Saccharomyces cerevisiae Vacuolar protein sorting-associated protein 8 (VPS8)

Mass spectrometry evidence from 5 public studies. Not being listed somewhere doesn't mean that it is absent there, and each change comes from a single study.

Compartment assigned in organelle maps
• endosome (UniProt gives Golgi) | yeast cells

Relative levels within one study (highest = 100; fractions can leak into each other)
• fractions of cultured cells: carbonate-washed membranes 100, crude membranes 55, whole 41, ER membranes, Rtn1 immunoisolation 40

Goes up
• ups1Δ vs wild type [Saccharomyces cerevisiae cells grown in synthetic complete glucose medium]: 1.7× (n=4)
• spe1 deletion vs wild type, both under 6 h nitrogen starvation [Saccharomyces cerevisiae BY4741 yeast cells]: 3.8× (n=4)
• 2 ug/ml tunicamycin (3 h) vs untreated [whole-cell homogenate of Saccharomyces cerevisiae (strain SSY122) cells grown in SCD medium]: quantified only in tunicamycin (n=3)

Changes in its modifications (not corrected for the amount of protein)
• S35 phosphorylation (P39702): nitrogen starvation vs exponential growth, wild type [Saccharomyces cerevisiae wild-type cells grown in synthetic dextrose complete medium]: 2.4× higher (n=6)